== 1-phosphatidylinositol 4,5-bisphosphate phosphodiesterase beta-3 (PLCB3) in Homo sapiens (entries 1 to 258 of 774) ==

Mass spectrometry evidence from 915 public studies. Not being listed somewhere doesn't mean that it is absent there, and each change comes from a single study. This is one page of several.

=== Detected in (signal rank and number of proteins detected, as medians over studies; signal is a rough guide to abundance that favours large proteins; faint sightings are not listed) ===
* giant cell tumor of bone cells: no. 330 of 7000 (1 study)
* LS180 cells: no. 440 of 11000 (1 study)
* astrocytes (Homo sapiens with Severe acute respiratory syndrome coronavirus 2): no. 440 of 5600 (1 study)
* SW1463 cells: no. 540 of 8600 (1 study)
* cervical squamous cell carcinoma cells: no. 490 of 6300 (1 study)
* AsPC-1 cells: no. 390 of 4000 (3 studies, 320 to 810)
* SCC13 cells: no. 420 of 4400 (1 study)
* osteoblasts: no. 590 of 7100 (1 study)
* VM-Cub-1 cells: no. 360 of 2400 (1 study)
* osteosarcoma cells: no. 640 of 7100 (1 study)
* ileum: no. 460 of 3500 (1 study)
* intestinal organoid monolayers (Homo sapiens with microbial community): no. 660 of 6300 (1 study)
* small intestine epithelium: no. 260 of 890 (1 study)
* GP2d cells: no. 690 of 6200 (1 study)
* LM2 cells: no. 770 of 7400 (1 study)
* LS1034 cells: no. 820 of 7900 (1 study)
* urothelial cells (Homo sapiens with BK polyomavirus): no. 820 of 7500 (1 study)
* urothelial cells: no. 820 of 7500 (1 study)
* ovarian clear cell carcinoma cells: no. 770 of 6100 (1 study)
* intestinal epithelial cell monolayers: no. 730 of 5500 (1 study)
* astrocytes (Homo sapiens with Human immunodeficiency virus 1 with Severe acute respiratory syndrome coronavirus 2): no. 740 of 5600 (1 study)
* pleura: no. 740 of 5500 (1 study)
* 3D intestinal model: no. 330 of 1100 (1 study)
* 1321N1 cells: no. 1100 of 11000 (1 study)
* THP-1 macrophages (Homo sapiens with Vaccinia virus): no. 870 of 7200 (1 study)
* H9 embryonic stem cells: no. 700 of 4600 (1 study)
* HFE145 cells: no. 520 of 2400 (1 study)
* RERF-LC-KJ cells: no. 610 of 3300 (1 study)
* mammary epithelial and breast cancer cell lines: no. 710 of 4300 (1 study)
* jejunal mucosa: no. 900 of 6400 (1 study)
* fibroblasts (Homo sapiens with Murine respirovirus): no. 990 of 7300 (1 study)
* HFFF2 cells: no. 950 of 6700 (1 study)
* BxPC-3 cells: no. 680 of 3300 (3 studies, 680 to 850)
* placenta barrier model: no. 1000 of 7000 (1 study)
* choroid plexus organoids: no. 950 of 6300 (1 study)
* intestinal organoids: no. 410 of 1200 (2 studies, 340 to 490)
* SW1990 cells: no. 1000 of 7000 (1 study)
* lung microvascular endothelial cells: no. 820 of 4600 (1 study)
* enteroids: no. 960 of 6300 (1 study)
* kidney tubular epithelial cells: no. 1200 of 9200 (1 study)
* embryoid bodies: no. 1000 of 7200 (1 study)
* KM12L4a cells: no. 920 of 5600 (1 study)
* 1BR3-hTERT cells: no. 1100 of 7400 (1 study)
* renal proximal tubular epithelial cells (Homo sapiens with BK polyomavirus): no. 1100 of 7500 (1 study)
* renal proximal tubular epithelial cells: no. 1100 of 7500 (1 study)
* OKF6/TERT1 cells: no. 820 of 4100 (1 study)
* stem cell-derived cerebral organoids: no. 960 of 5600 (1 study)
* hTERT RPE-1 cells: no. 1100 of 7100 (3 studies, 540 to 1900)
* VCaP cells: no. 1000 of 6300 (2 studies, 920 to 1200)
* OECM-1 cells: no. 1100 of 6700 (1 study)
* colon cancer cells: no. 1100 of 6100 (1 study)
* intestine: no. 680 of 2400 (2 studies, 550 to 800)
* dermal microvascular endothelial cells: no. 1200 of 6700 (2 studies, 750 to 1600)
* lentoid bodies: no. 1300 of 8700 (1 study)
* HCT116 cells: no. 1100 of 5300 (33 studies, middle half 680 to 1300)
* K029A cells: no. 1200 of 6600 (1 study)
* cancer cell lines: no. 1200 of 6900 (2 studies, 1000 to 1400)
* BJ-5ta cells: no. 1200 of 6400 (1 study)
* OVCAR-8 cells: no. 1200 of 6300 (2 studies, 980 to 1400)
* 3D intestinal model (Homo sapiens with Entamoeba histolytica): no. 520 of 1200 (1 study)
* RC-K8 cells: no. 1300 of 7800 (1 study)
* fibroblasts: no. 1200 of 6800 (5 studies, 980 to 2500)
* SK-BR-3 cells: no. 1100 of 5600 (3 studies, 980 to 1300)
* colon goblet cells: no. 1200 of 6800 (1 study)
* RT-112 cells: no. 770 of 2600 (2 studies, 490 to 1000)
* HFFF-TERT fibroblasts: no. 1300 of 6900 (2 studies, 1100 to 1500)
* bronchial epithelial cells (Homo sapiens with Severe acute respiratory syndrome coronavirus 2): no. 1100 of 5400 (1 study)
* embryonic stem cells: no. 1300 of 7100 (6 studies, 560 to 2600)
* bone marrow mesenchymal stem cells: no. 1100 of 5500 (2 studies, 600 to 1700)
* mesangial cells: no. 1300 of 6800 (1 study)
* KM12 cells: no. 1100 of 5500 (2 studies, 1000 to 1300)
* LX-2 cells: no. 1300 of 7300 (2 studies, 1200 to 1400)
* NB1 cells: no. 1400 of 8300 (2 studies, 900 to 1900)
* NCI-H1568 cells: no. 1300 of 7200 (1 study)
* jejunal enterocytes: no. 1200 of 6200 (1 study)
* SKOV3-IP1 cells: no. 1200 of 6300 (1 study)
* BT-474 cells: no. 1200 of 5800 (4 studies, 78 to 1900)
* induced pluripotent stem cells: no. 1300 of 7000 (20 studies, middle half 980 to 1500)
* KM12C cells: no. 1300 of 6800 (1 study)
* bronchial epithelial cells (Homo sapiens with Severe acute respiratory syndrome-related coronavirus): no. 1200 of 5400 (1 study)
* HFFF-TERT fibroblasts (Homo sapiens with Vaccinia virus): no. 1300 of 6900 (2 studies, 1100 to 1500)
* D283 Med cells: no. 1600 of 9600 (1 study)
* MDA-MB-468 cells: no. 1200 of 5600 (5 studies, 850 to 2200)
* HaCaT cells: no. 1100 of 4900 (6 studies, 730 to 2700)
* hESC-derived organoids: no. 1400 of 7200 (1 study)
* HCCLM3 cells: no. 1200 of 5800 (1 study)
* MRC-5 cells (Homo sapiens with Simian adenovirus Y25 with Severe acute respiratory syndrome coronavirus 2): no. 1300 of 5900 (1 study)
* cultured breast cell line: no. 1400 of 6900 (1 study)
* bronchial epithelial cells: no. 1000 of 3700 (3 studies, 830 to 2100)
* SNU-C5 cells (Homo sapiens with Escherichia coli): no. 1600 of 9100 (1 study)
* HFFF2 cells (Homo sapiens with Human betaherpesvirus 5): no. 1400 of 6800 (1 study)
* NALM-6 cells: no. 1500 of 8100 (1 study)
* HFFF-TERT fibroblasts (Homo sapiens with Human betaherpesvirus 5): no. 1400 of 7000 (2 studies, 1100 to 1700)
* ChiPS4 cells: no. 1100 of 3900 (1 study)
* SNU-C5 cells: no. 1500 of 8000 (1 study)
* Hs 766T cells: no. 850 of 2400 (2 studies, 700 to 1000)
* endothelial cells: no. 1100 of 4300 (1 study)
* MD55A3 cells: no. 1500 of 7700 (1 study)
* iPS cells: no. 1000 of 3400 (5 studies, 640 to 2000)
* lung endothelial cells: no. 1600 of 8500 (1 study)
* HBEC3-KT cells: no. 1200 of 4600 (1 study)
* TEX cells: no. 1500 of 6800 (1 study)
* luminal progenitor cells: no. 1400 of 5800 (1 study)
* OE33 cells: no. 1200 of 4600 (2 studies, 910 to 1500)
* A431 cells: no. 1600 of 7900 (3 studies, 1500 to 2600)
* bone marrow stromal stem cells: no. 1100 of 3700 (1 study)
* A1847 cells: no. 1200 of 4400 (1 study)
* patient-derived tumoroids: no. 1500 of 6600 (1 study)
* kidney endothelial cells: no. 1700 of 8500 (1 study)
* blood platelets: no. 1100 of 3700 (2 studies, 770 to 1500)
* ileal surface epithelium: no. 610 of 1100 (1 study)
* gastric cancer cell lines: no. 1600 of 7500 (1 study)
* brain microvascular endothelial cells: no. 1300 of 4900 (5 studies, 1100 to 1600)
* trophectoderm-like cells: no. 1800 of 8600 (1 study)
* brain endothelial cells: no. 1700 of 8500 (1 study)
* platelets: no. 1100 of 3300 (6 studies, 900 to 1600)
* MDA-MB-231-LM2 cells: no. 1400 of 5600 (1 study)
* liver sinusoidal endothelial cells: no. 1600 of 6800 (1 study)
* N/TERT-1 keratinocytes: no. 1600 of 6900 (1 study)
* SiHa cells (Homo sapiens with Human papillomavirus type 16): no. 1200 of 3900 (1 study)
* iPSC-derived cardiomyocyte differentiation culture: no. 1300 of 4400 (1 study)
* terminal ileum: no. 750 of 1500 (1 study)
* U-87 MG cells: no. 1700 of 7400 (3 studies, 900 to 1900)
* KBM-7 cells: no. 1700 of 7500 (1 study)
* HUVEC-CS cells: no. 1500 of 5900 (1 study)
* Purkinje cells: no. 1100 of 3400 (1 study)
* bladder cancer cell lines: no. 1400 of 4900 (1 study)
* BT-549 cells: no. 1500 of 5900 (4 studies, 1100 to 2300)
* SaOS-2 cells: no. 1700 of 7000 (1 study)
* transplanted colon organoids: no. 1400 of 4700 (1 study)
* MCF10A cells: no. 1500 of 5600 (9 studies, middle half 1300 to 1900)
* duodenum: no. 730 of 1300 (2 studies, 710 to 750)
* colorectal cancer organoids: no. 1600 of 6200 (3 studies, 1600 to 2800)
* fibroblasts (Homo sapiens with human cytomegalovirus): no. 1600 of 6600 (1 study)
* KM12SM cells: no. 1600 of 6700 (1 study)
* SUM159PT cells: no. 1500 of 5600 (5 studies, 1400 to 3000)
* T24 cells: no. 1500 of 5700 (3 studies, 840 to 1700)
* Ewing sarcoma xenograft tumors (Homo sapiens with Mus musculus): no. 1500 of 5600 (1 study)
* glioblastoma stem cells: no. 1000 of 2500 (1 study)
* HFFF-TERT fibroblasts (Homo sapiens with human cytomegalovirus): no. 1600 of 5800 (1 study)
* NCI-H1975 cells: no. 1800 of 7900 (1 study)
* mesenchymal stem cells: no. 1600 of 6300 (3 studies, 1500 to 2100)
* CaOV3 cells: no. 1500 of 5000 (1 study)
* cancer-associated fibroblasts: no. 1700 of 6700 (2 studies, 1400 to 2000)
* keratinocytes: no. 1300 of 4100 (6 studies, 820 to 2300)
* IGROV1 cells: no. 1500 of 5200 (1 study)
* N/TERT keratinocytes: no. 1400 of 4700 (1 study)
* occipital cortex: no. 1300 of 3800 (1 study)
* cardiac endothelial cells: no. 1900 of 8400 (1 study)
* SK-OV-3 cells: no. 1400 of 4400 (4 studies, 1100 to 2000)
* DU145 cells: no. 1700 of 6200 (2 studies, 1600 to 1800)
* HT-29 cells: no. 1800 of 7100 (6 studies, 570 to 2100)
* MCF7 and T47D cells: no. 1800 of 7400 (1 study)
* BLM cells: no. 1900 of 7700 (1 study)
* astrocytes: no. 1300 of 4000 (3 studies, 930 to 2000)
* A2780 cells: no. 1800 of 7300 (3 studies, 1700 to 2100)
* Caco-2 cells: no. 1500 of 4900 (6 studies, 610 to 2700)
* MIA PaCa-2 cells: no. 1700 of 6100 (8 studies, middle half 1300 to 2600)
* PSN1 cells: no. 2000 of 8900 (1 study)
* NCI-H23 cells: no. 1700 of 6100 (2 studies, 1600 to 1800)
* colon mucosa: no. 1300 of 3700 (4 studies, 1200 to 1400)
* prostate tumor orthograft (Homo sapiens with Mus musculus): no. 1200 of 3000 (1 study)
* UM-UC-3 cells: no. 1600 of 5200 (1 study)
* RKO cells: no. 1600 of 5200 (9 studies, middle half 1300 to 1700)
* epidermis of skin equivalent: no. 1300 of 3700 (1 study)
* MNT-1 cells: no. 1700 of 5800 (2 studies, 890 to 2400)
* T47D cells: no. 1600 of 5600 (5 studies, 1400 to 2400)
* ES-2 cells: no. 1500 of 4800 (1 study)
* BJ fibroblasts: no. 1100 of 2500 (1 study)
* A-498 cells: no. 1900 of 7400 (1 study)
* pericytes: no. 1800 of 6500 (1 study)
* aortic endothelial cells: no. 1800 of 6100 (2 studies, 1700 to 1800)
* blood outgrowth endothelial cells: no. 2100 of 8300 (1 study)
* PC-3 cells: no. 1800 of 6600 (8 studies, middle half 1700 to 2300)
* U2OS cells: no. 1600 of 5200 (18 studies, middle half 1200 to 2400)
* dental pulp stem cells: no. 1500 of 4400 (1 study)
* 3D bone model: no. 1300 of 3300 (1 study)
* pericytes (Homo sapiens with Severe acute respiratory syndrome coronavirus 2): no. 1900 of 6500 (1 study)
* organotypic epidermis: no. 1900 of 6700 (1 study)
* HPAF-II cells: no. 1200 of 2700 (3 studies, 1200 to 1400)
* SK-MEL-147 cells: no. 2100 of 8000 (1 study)
* GAMG cells: no. 1900 of 7000 (2 studies, 1800 to 2000)
* jejunal enteroids: no. 1900 of 6700 (1 study)
* MDA-MB-231 cells: no. 1600 of 4900 (31 studies, middle half 1200 to 1800)
* NT2 cells: no. 1800 of 6100 (2 studies, 1500 to 2100)
* midbrain organoids: no. 1800 of 6300 (1 study)
* CHP-212 cells: no. 1000 of 1900 (1 study)
* colon organoids: no. 1300 of 3300 (3 studies, 760 to 1500)
* colorectal tumor: no. 1500 of 4000 (5 studies, 1100 to 2800)
* TIG-3 cells: no. 1900 of 6700 (1 study)
* SH-SY5Y cells: no. 2000 of 7500 (13 studies, middle half 1700 to 2600)
* NIH:OVCAR-3 cells: no. 1700 of 4900 (1 study)
* Hs 578T cells: no. 1800 of 5600 (2 studies, 1400 to 2200)
* SCC61 cells: no. 1400 of 3300 (1 study)
* amniotic fluid: no. 990 of 1700 (2 studies, 800 to 1200)
* pericytes (Homo sapiens with Human immunodeficiency virus 1 with Severe acute respiratory syndrome coronavirus 2): no. 1900 of 6500 (1 study)
* KGN cells: no. 1500 of 4100 (3 studies, 1400 to 2400)
* HFF-1 cells (Homo sapiens with Human betaherpesvirus 5): no. 1700 of 5100 (1 study)
* skin fibroblasts: no. 1500 of 4300 (8 studies, middle half 1300 to 2000)
* NUGC-4 cells: no. 1100 of 2300 (1 study)
* soleus muscle: no. 1800 of 5800 (1 study)
* 22Rv1 cells: no. 1800 of 5600 (6 studies, 1300 to 2400)
* SK-MEL-28 cells: no. 2500 of 11000 (1 study)
* Tig120 fibroblasts: no. 1400 of 3500 (1 study)
* pancreas: no. 1900 of 6200 (3 studies, 1600 to 3300)
* triple-negative breast cancer cells: no. 1100 of 2300 (1 study)
* HUVEC: no. 2000 of 6500 (5 studies, 1600 to 3400)
* liver endothelial cells: no. 2200 of 8400 (1 study)
* T-ALL cells: no. 2100 of 7500 (1 study)
* Merkel cell carcinoma xenograft tumor (Homo sapiens with Mus musculus): no. 2500 of 11000 (1 study)
* SK-N-SH cells (Homo sapiens with Severe acute respiratory syndrome coronavirus 2): no. 1700 of 4600 (1 study)
* dermal lymphatic endothelial cells: no. 1700 of 4600 (1 study)
* H292 cells: no. 1000 of 1700 (1 study)
* THP-1 macrophages: no. 1700 of 4900 (7 studies, 780 to 3300)
* A549-hACE2 cells (Homo sapiens with Severe acute respiratory syndrome coronavirus 2): no. 2000 of 6700 (1 study)
* COR-L24 cells: no. 2300 of 8500 (1 study)
* pancreatic duct-like organoids: no. 1800 of 5200 (2 studies, 1400 to 2100)
* prostate cancer cells: no. 2300 of 8400 (2 studies, 1500 to 3100)
* urothelial tumoroids: no. 1500 of 3800 (1 study)
* PNT1A cells: no. 1800 of 5300 (1 study)
* MRC-5 cells: no. 1700 of 4700 (2 studies, 1200 to 2200)
* HEL92.1.7 cells: no. 1900 of 5800 (1 study)
* OCI-Ly1 cells: no. 2200 of 7900 (1 study)
* MCF-7 cells: no. 1900 of 5600 (24 studies, middle half 1500 to 2300)
* iPSC-derived macrophages: no. 2100 of 7200 (2 studies, 2100 to 2200)
* ARPE-19 cells: no. 2100 of 6600 (2 studies, 1900 to 2200)
* A549 cells (Homo sapiens with Influenza B virus): no. 1900 of 5300 (1 study)
* esophagus: no. 1700 of 4600 (4 studies, 1400 to 2600)
* pluripotent stem cells: no. 1900 of 5600 (1 study)
* H1792 cells: no. 1400 of 2900 (1 study)
* SW1710 cells: no. 1300 of 2500 (1 study)
* EA.hy926 cells: no. 2300 of 7900 (2 studies, 2000 to 2500)
* HD-MB03 cells: no. 1700 of 4300 (2 studies, 620 to 2800)
* gingival fibroblasts (Homo sapiens with Human alphaherpesvirus 1): no. 1900 of 5200 (1 study)
* SU.86.86 cells: no. 2300 of 7900 (1 study)
* H1299 cells: no. 2200 of 7300 (3 studies, 2200 to 3400)
* valve interstitial cells: no. 2300 of 7600 (1 study)
* pancreatic tumor: no. 2400 of 8200 (2 studies, 2100 to 2700)
* A549 cells (Homo sapiens with Severe acute respiratory syndrome coronavirus 2): no. 2000 of 6000 (2 studies, 1800 to 2200)
* umbilical vein endothelial cells: no. 2000 of 5600 (4 studies, 1100 to 2600)
* Caco-2 cells (Homo sapiens with Severe acute respiratory syndrome coronavirus 2): no. 1900 of 5100 (4 studies, 740 to 2800)
* LS174T cells: no. 1800 of 4700 (2 studies, 1600 to 2000)
* KYSE-270 cells: no. 2400 of 8300 (1 study)
* U251 cells: no. 1900 of 5400 (3 studies, 1900 to 2400)
* A549 cells (Homo sapiens with Simian adenovirus Y25 with Severe acute respiratory syndrome coronavirus 2): no. 2100 of 6400 (1 study)
* dermal fibroblasts: no. 2000 of 5700 (8 studies, middle half 1600 to 2600)
* RPE1 cells: no. 1600 of 3800 (4 studies, 1100 to 1800)
* iPSC-derived neuronal cells: no. 2300 of 7600 (1 study)
* A549-hACE2 cells: no. 2200 of 6700 (1 study)
* pancreatic cancer cells: no. 2200 of 7000 (2 studies, 2100 to 2400)
* hepatic stellate cells: no. 2100 of 6400 (1 study)
* iPSC-derived astrocytes: no. 2200 of 6900 (2 studies, 1500 to 3000)
* H441 cells: no. 2400 of 7700 (2 studies, 2300 to 2500)
* NUGC cells: no. 1300 of 2200 (1 study)
* U1 cells (Homo sapiens with Human immunodeficiency virus 1): no. 2200 of 6400 (1 study)
* HFF-1 cells: no. 1800 of 4700 (4 studies, 1400 to 2000)
* KURAMOCHI cells: no. 1900 of 5100 (1 study)
* HAP1 cells: no. 2300 of 7000 (12 studies, middle half 1500 to 2600)